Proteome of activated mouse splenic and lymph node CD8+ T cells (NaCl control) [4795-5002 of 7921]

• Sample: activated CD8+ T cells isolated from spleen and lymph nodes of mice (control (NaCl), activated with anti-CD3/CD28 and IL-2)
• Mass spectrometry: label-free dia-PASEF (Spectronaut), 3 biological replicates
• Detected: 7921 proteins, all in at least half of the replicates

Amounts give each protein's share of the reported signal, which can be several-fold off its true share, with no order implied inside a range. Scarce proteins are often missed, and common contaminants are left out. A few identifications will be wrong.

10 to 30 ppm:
symbol	name
5730455P16Rik	Protein Njmu-R1
9930111J21Rik1	RIKEN cDNA 9930111J21 gene 1
Acd	Adrenocortical dysplasia protein
Acss2	Acetyl-coenzyme A synthetase, cytoplasmic
Agpat5	1-acyl-sn-glycerol-3-phosphate acyltransferase epsilon
Akr1c13	Aldo-keto reductase family 1 member C13
Alkbh4	Alpha-ketoglutarate-dependent dioxygenase alkB homolog 4
Ambra1	Activating molecule in BECN1-regulated autophagy protein 1
Ankrd11	Ankyrin repeat domain-containing protein 11
Anks1a	Ankyrin repeat and SAM domain-containing protein 1A
Anln	Anillin
Ap5m1	AP-5 complex subunit mu-1
Arhgap5	Rho GTPase-activating protein 5
Arid2	AT-rich interactive domain-containing protein 2
Arl6ip4	ADP-ribosylation factor-like protein 6-interacting protein 4
Arrdc1	Arrestin domain-containing protein 1
As3mt	Arsenite methyltransferase
Asap1	Arf-GAP with SH3 domain, ANK repeat and PH domain-containing protein 1
Atg4a	Cysteine protease ATG4A
Atp6ap1	V-type proton ATPase subunit S1
Atp6ap2	Renin receptor
Bap1	Ubiquitin carboxyl-terminal hydrolase BAP1
Bclaf3	BCLAF1 and THRAP3 family member 3
Blvrb	Flavin reductase (NADPH)
Bpnt2	Golgi-resident adenosine 3',5'-bisphosphate 3'-phosphatase
Brip1os	4632419I22Rik protein
Bsdc1	BSD domain-containing protein 1
Cactin	Splicing factor Cactin
Camkk2	Calcium/calmodulin-dependent protein kinase kinase 2
Casp1	Caspase-1
Ccdc117	Coiled-coil domain-containing protein 117
Ccdc88c	Protein Daple
Ccnc	Cyclin-C
Ccne1	G1/S-specific cyclin-E1
Ccr7	C-C chemokine receptor type 7
Cdk8	Cyclin-dependent kinase 8
Cenpc	Centromere protein C
Cenpq	Centromere protein Q
Cenpt	Centromere protein T
Cers2	Ceramide synthase 2
Chac2	Putative glutathione-specific gamma-glutamylcyclotransferase 2
Chchd1	Small ribosomal subunit protein mS37
Chchd5	Coiled-coil-helix-coiled-coil-helix domain-containing protein 5
Cmc2	COX assembly mitochondrial protein 2 homolog
Cog4	Conserved oligomeric Golgi complex subunit 4
Commd4	COMM domain-containing protein 4
Commd5	COMM domain-containing protein 5
Coq3	Ubiquinone biosynthesis O-methyltransferase, mitochondrial
Cox7a2l	Cytochrome c oxidase subunit 7A2-like, mitochondrial
Cpd	Carboxypeptidase D
Crtam	Cytotoxic and regulatory T-cell molecule
Crtap	Cartilage-associated protein
Crybg1	Crystallin beta-gamma domain-containing 1
Cstf2t	Cleavage stimulation factor subunit 2 tau variant
Cuedc2	CUE domain-containing protein 2
Cyb5r4	Cytochrome b5 reductase 4
Cybc1	Cytochrome b-245 chaperone 1
Dap	Death-associated protein 1
Dctd	Deoxycytidylate deaminase
Dennd5a	DENN domain-containing protein 5A
Dgkz	Diacylglycerol kinase
Dhx34	Probable ATP-dependent RNA helicase DHX34
Dlg3	Disks large homolog 3
Dna2	DNA replication ATP-dependent helicase/nuclease DNA2
Dnaaf2	Protein kintoun
Dok2	Docking protein 2
Dolpp1	Dolichyldiphosphatase 1
DSCC1	Sister chromatid cohesion protein DCC1
Dus2	tRNA-dihydrouridine(20) synthase [NAD(P)+]-like
Ensa	Alpha-endosulfine
Ercc5	DNA excision repair protein ERCC-5
Ercc6	DNA excision repair protein ERCC-6
Erg28	Ergosterol biosynthetic protein 28 homolog
Esco2	N-acetyltransferase ESCO2
F8a1	40-kDa huntingtin-associated protein
Fam32a	Protein FAM32A
Fem1b	Protein fem-1 homolog B
Flcn	Folliculin
Foxj3	Forkhead box protein J3
Fundc1	FUN14 domain-containing protein 1
Galnt7	N-acetylgalactosaminyltransferase 7
Gatb	Glutamyl-tRNA(Gln) amidotransferase subunit B, mitochondrial
Gigyf1	GRB10-interacting GYF protein 1
Glul	Glutamine synthetase
Golga7	Golgin subfamily A member 7
Gtf2h3	General transcription factor IIH subunit 3
Gys1	Glycogen [starch] synthase, muscle
H2-Q4	MHC class I like protein GS9
Hdac3	Histone deacetylase 3
Hdac6	Protein deacetylase HDAC6
Heatr6	HEAT repeat-containing protein 6
Hectd3	E3 ubiquitin-protein ligase HECTD3
Helz	Probable helicase with zinc finger domain
Homer1	Homer protein homolog 1
Hook1	Protein Hook homolog 1
Iba57	Iron-sulfur cluster assembly factor IBA57, mitochondrial
Ilrun	Protein ILRUN
Ints8	Integrator complex subunit 8
Itgav	Integrin alpha-V
Itpk1	Inositol-tetrakisphosphate 1-kinase
Jaml	Junctional adhesion molecule-like
Kcna3	Potassium voltage-gated channel subfamily A member 3
Kctd9	BTB/POZ domain-containing protein KCTD9
Kdm6a	Lysine-specific demethylase 6A
Kif3a	Kinesin-like protein KIF3A
Kifbp	KIF-binding protein
Kyat1	Kynurenine--oxoglutarate transaminase 1
Larp1b	La ribonucleoprotein domain family, member 1B
Lef1	Lymphoid enhancer-binding factor 1
Lemd3	Inner nuclear membrane protein Man1
Lgals3	Galectin-3
Lmf2	Lipase maturation factor 2
Luzp1	Leucine zipper protein 1
Mad2l2	Mitotic spindle assembly checkpoint protein MAD2B
Mbnl3	Muscleblind-like protein 3
Mcph1	Microcephalin
Mecp2	Methyl-CpG-binding protein 2
Med10	Mediator of RNA polymerase II transcription subunit 10
Mettl15	12S rRNA N(4)-cytidine methyltransferase METTL15
Mff	Mitochondrial fission factor
Mid1ip1	Mid1-interacting protein 1
Mink1	Misshapen-like kinase 1
Mipep	Mitochondrial intermediate peptidase
Mlkl	Mixed lineage kinase domain-like protein
Mllt1	Leukemia-associated protein MLLT1
Mpp7	MAGUK p55 subfamily member 7
Mrpl34	Large ribosomal subunit protein bL34m
Mtres1	Mitochondrial transcription rescue factor 1
Myo18a	Unconventional myosin-XVIIIa
Nipbl	Nipped-B-like protein
Nktr	NK-tumor recognition protein
Nmral1	NmrA-like family domain-containing protein 1
Nr2c2	Nuclear receptor subfamily 2 group C member 2
Nudt14	Uridine diphosphate glucose pyrophosphatase NUDT14
Odr4	Protein odr-4 homolog
Pank3	Pantothenate kinase 3
Papss1	Bifunctional 3'-phosphoadenosine 5'-phosphosulfate synthase 1
Pcnt	Pericentrin
Pdcd2l	Programmed cell death protein 2-like
Pdf	Peptide deformylase, mitochondrial
Phactr2	Phosphatase and actin regulator
Pias2	E3 SUMO-protein ligase PIAS2
Pkp4	Plakophilin-4
Pms2	Mismatch repair endonuclease PMS2
Pnpo	Pyridoxine-5'-phosphate oxidase
Prg2	Bone marrow proteoglycan
Pygo2	Pygopus 2
Q5EBG8	Uncharacterized protein C1orf50 homolog
Q8C708	Transmembrane protein C16orf54 homolog
Rab6b	Ras-related protein Rab-6B
Rad17	Cell cycle checkpoint protein RAD17
Rfx7	DNA-binding protein RFX7
Rfxap	Regulatory factor X-associated protein
Rgs14	Regulator of G-protein signaling 14
Rmc1	Regulator of MON1-CCZ1 complex
Rnaset2a/Rnaset2b	Ribonuclease T2-A
Rsbn1l	Round spermatid basic protein 1-like
S100a4	Protein S100-A4
Sacs	Sacsin
Selenos	Selenoprotein S
Serhl	Serine hydrolase-like protein
Serpine2	Glia-derived nexin
Sh3rf1	E3 ubiquitin-protein ligase SH3RF1
Siva1	Apoptosis regulatory protein Siva
Slain1	SLAIN motif-containing protein 1
Slc12a4	Solute carrier family 12 member 4
Slc16a10	Monocarboxylate transporter 10
Slc25a10	Mitochondrial dicarboxylate carrier
Slc25a20	Mitochondrial carnitine/acylcarnitine carrier protein
Slc35b2	Adenosine 3'-phospho 5'-phosphosulfate transporter 1
Specc1	Cytospin-B
St14	Suppressor of tumorigenicity 14 protein homolog
Stat2	Signal transducer and activator of transcription
Stx17	Syntaxin-17
Stxbp5	Syntaxin-binding protein 5
Swap70	Switch-associated protein 70
Syne1	Nesprin-1
Tbc1d10b	TBC1 domain family member 10B
Tbc1d22a	TBC1 domain family member 22A
Tcf12	Transcription factor 12
Tecpr2	HPS5-like beta-propeller domain-containing protein
Ten1	CST complex subunit TEN1
Tet2	Methylcytosine dioxygenase TET2
Tfeb	Transcription factor EB
Tjap1	Tight junction-associated protein 1
Tmem97	Sigma intracellular receptor 2
Tnf	Tumor necrosis factor
Tnfsf11	Tumor necrosis factor ligand superfamily member 11
Tnks1bp1	182 kDa tankyrase-1-binding protein
Trappc1	Trafficking protein particle complex subunit 1
Trub2	Pseudouridylate synthase TRUB2, mitochondrial
Ttf1	Transcription termination factor 1
Uqcc3	Ubiquinol-cytochrome-c reductase complex assembly factor 3
Usp45	Ubiquitin carboxyl-terminal hydrolase 45
Vamp7	Vesicle-associated membrane protein 7
Vgll4	Transcription cofactor vestigial-like protein 4
Vps13c	Intermembrane lipid transfer protein VPS13C
Vrk3	Serine/threonine-protein kinase VRK3
Vti1a	Vesicle transport through interaction with t-SNAREs homolog 1A
Xcl1	Lymphotactin
Yaf2	YY1-associated factor 2
Yars	Tyrosine--tRNA ligase
Yipf4	Protein YIPF4
Zcchc7	Zinc finger CCHC domain-containing protein 7
Zcrb1	Zinc finger CCHC-type and RNA-binding motif-containing protein 1
Zfp444	Zinc finger protein 444
Znhit2	Zinc finger HIT domain-containing protein 2
Zyg11b	Protein zyg-11 homolog B